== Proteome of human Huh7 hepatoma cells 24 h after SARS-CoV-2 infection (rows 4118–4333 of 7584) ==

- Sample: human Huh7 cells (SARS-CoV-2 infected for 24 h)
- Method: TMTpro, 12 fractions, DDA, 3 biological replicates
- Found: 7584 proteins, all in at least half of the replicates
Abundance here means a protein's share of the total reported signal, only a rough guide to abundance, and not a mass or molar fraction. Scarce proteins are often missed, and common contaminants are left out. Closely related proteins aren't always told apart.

rank	symbol	abundance (ppm)
4118	AGO2	16
4119	EPN2	16
4120	NUF2	16
4121	PSEN1	16
4122	DCAF8	16
4123	SEPTIN8	16
4124	SLC30A9	16
4125	IFT25	16
4126	NUBP2	16
4127	SLC25A19	16
4128	VPS39	16
4129	SPG11	16
4130	TP53RK	16
4131	BAG3	16
4132	ATAD5	16
4133	BRD8	16
4134	LZTS2	16
4135	LPCAT1	16
4136	POMK	16
4137	COX11	16
4138	TMEM230	16
4139	SOAT2	16
4140	SMYD5	16
4141	PAXIP1	16
4142	UBN1	16
4143	SH2D4A	16
4144	PEX13	16
4145	LAMTOR5	16
4146	MED8	16
4147	VEZT	16
4148	ADISSP	16
4149	USP8	16
4150	SDHD	16
4151	MPDZ	16
4152	CASP6	16
4153	BIRC5	16
4154	SMTN	16
4155	EP300	16
4156	SLC7A11	16
4157	RBBP9	16
4158	SH3BP4	16
4159	PRUNE1	16
4160	ZFP91	16
4161	NAA20	16
4162	CDYL	16
4163	FAIM	16
4164	ZDBF2	16
4165	CEBPB	16
4166	TBC1D10B	16
4167	RNF113A	16
4168	TMEM131	16
4169	SMAP1	16
4170	KDM1B	16
4171	GPX1	16
4172	ETNK1	16
4173	SORT1	16
4174	HSD17B8	16
4175	SERINC1	16
4176	STEEP1	16
4177	PEX11B	16
4178	AGA	16
4179	LANCL1	16
4180	POLR2I	16
4181	MAP3K20	16
4182	MGLL	16
4183	TAPT1	16
4184	TNRC6B	16
4185	ZNF609	16
4186	MRS2	16
4187	CTDP1	16
4188	ZWINT	16
4189	STK4	16
4190	INO80	16
4191	GTPBP6	16
4192	MAGEB2	16
4193	QTRT1	16
4194	CIC	16
4195	GLCE	16
4196	TGFBR1	16
4197	ORMDL2	16
4198	GNAI1	16
4199	NAA40	16
4200	H2BC12	16
4201	PIAS4	16
4202	SFXN2	16
4203	SLC12A4	16
4204	ERCC4	16
4205	CEP78	16
4206	BTBD2	16
4207	STK26	15
4208	MTR	15
4209	COX19	15
4210	NCKIPSD	15
4211	BRMS1	15
4212	S100A8	15
4213	RDH10	15
4214	NLRC4	15
4215	TTI1	15
4216	NUDT16L1	15
4217	ACADS	15
4218	ATP11B	15
4219	GSK3B	15
4220	SURF2	15
4221	SPG7	15
4222	PTDSS2	15
4223	INTS12	15
4224	SUDS3	15
4225	MGRN1	15
4226	NUDT19	15
4227	CHEK1	15
4228	SLC5A6	15
4229	GAMT	15
4230	KIF5A	15
4231	FST	15
4232	SREBF2	15
4233	KEAP1	15
4234	ELOVL2	15
4235	YIPF5	15
4236	ZNF146	15
4237	MET	15
4238	DERPC	15
4239	MYORG	15
4240	ZNF629	15
4241	CTBP2	15
4242	UBE2G1	15
4243	NUDT12	15
4244	HERC4	15
4245	UBR2	15
4246	WRNIP1	15
4247	BEND3	15
4248	NME3	15
4249	INTS14	15
4250	TMEM135	15
4251	PATZ1	15
4252	HMGN4	15
4253	ZNF622	15
4254	OIP5	15
4255	SCAMP2	15
4256	KAT2A	15
4257	XYLB	15
4258	DNPH1	15
4259	TRMT10A	15
4260	SLC46A1	15
4261	WDR76	15
4262	MYO19	15
4263	BCAR1	15
4264	CAMK2G	15
4265	LGALS1	15
4266	CHKA	15
4267	ABI2	15
4268	FAM114A2	15
4269	TRIM27	15
4270	KAT8	15
4271	MCRIP1	15
4272	ERI3	15
4273	NSL1	15
4274	NECTIN3	15
4275	RMC1	15
4276	FLCN	15
4277	TRAM2	15
4278	CANT1	15
4279	ACTR5	15
4280	OCLN	15
4281	GGA1	15
4282	ARAF	15
4283	MTMR1	15
4284	RNF25	15
4285	COQ3	15
4286	WDR37	15
4287	MAP7D1	15
4288	FAM83D	15
4289	RAB29	15
4290	FHOD1	15
4291	F8A1	15
4292	EMC4	15
4293	CEACAM1	14
4294	FAR1	14
4295	CHAC2	14
4296	TAF6L	14
4297	GUK1	14
4298	SFMBT1	14
4299	SALL2	14
4300	ACAD8	14
4301	ZNG1C	14
4302	SMG9	14
4303	SHOC2	14
4304	SERPINF1	14
4305	TUBGCP3	14
4306	NUDT1	14
4307	AKAP10	14
4308	IMPDH1	14
4309	CPNE2	14
4310	PPP1R9A	14
4311	ARHGAP18	14
4312	GDAP1	14
4313	SGO1	14
4314	DHRS1	14
4315	CBL	14
4316	BICRA	14
4317	CAP2	14
4318	SLC30A7	14
4319	SBNO1	14
4320	PAXBP1	14
4321	DAB2	14
4322	STX6	14
4323	NT5C	14
4324	RSBN1L	14
4325	SEC11C	14
4326	NFKB2	14
4327	GRB7	14
4328	CEP131	14
4329	ACYP1	14
4330	BUB1	14
4331	SLX9	14
4332	ARHGEF18	14
4333	SRP19	14